Title: lamb2 Laminin, beta 2 (laminin S) in Danio rerio

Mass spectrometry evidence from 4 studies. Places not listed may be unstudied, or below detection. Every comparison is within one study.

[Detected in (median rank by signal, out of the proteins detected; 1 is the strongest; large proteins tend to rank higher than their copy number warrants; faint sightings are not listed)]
• ventricle | rank 890 of 5000 (1 study)
• atrium | rank 1000 of 5300 (1 study)
• larval trunk | rank 1100 of 5700 (1 study)
• embryo | rank 1400 of 7700 (1 study)

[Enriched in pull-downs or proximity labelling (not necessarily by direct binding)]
• fully decellularized vs native whole ventricles, in ventricles of adult zebrafish hearts: quantified only in fully decellularized (n=3)
• half-decellularized vs native whole ventricles, in ventricles of adult zebrafish hearts: quantified only in half decellularized (n=3)